Title: P21 (RAC1) activated kinase 1 (PAK1), Sus scrofa

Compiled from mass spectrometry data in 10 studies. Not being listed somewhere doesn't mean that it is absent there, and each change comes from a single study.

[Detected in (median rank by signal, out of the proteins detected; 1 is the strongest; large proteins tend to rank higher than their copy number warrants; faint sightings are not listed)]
  jejunum  rank 520 of 3500 (1 study)
  ileum  rank 530 of 3300 (1 study)
  pancreatic ductal organoids  rank 1000 of 8300 (1 study)
  duodenum  rank 700 of 3500 (1 study)
  distal colon  rank 700 of 3200 (1 study)
  stomach pylorus  rank 710 of 3000 (1 study)
  stomach fundus  rank 840 of 2400 (1 study)
  cecum  rank 1100 of 3500 (1 study)
  longissimus dorsi muscle  rank 1500 of 5100 (1 study)
  skeletal muscle  rank 2000 of 3000 (1 study)
  left atrium  rank 2600 of 5200 (1 study)
  kidney  rank 2100 of 3300 (1 study)
  right atrium  rank 2800 of 5200 (1 study)
  endometrium  rank 3300 of 5100 (1 study)
  pancreas  rank 3900 of 6500 (2 studies, 3200 to 4500)
  anterior pituitary cells  rank 4300 of 6400 (1 study)

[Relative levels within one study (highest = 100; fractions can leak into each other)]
  left atrium 100, right atrium 90, right ventricle 16, left ventricle 14

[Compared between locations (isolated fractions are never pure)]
  heart tissue biopsies of pigs | left atrium vs left ventricle | 6.2x higher (n=3)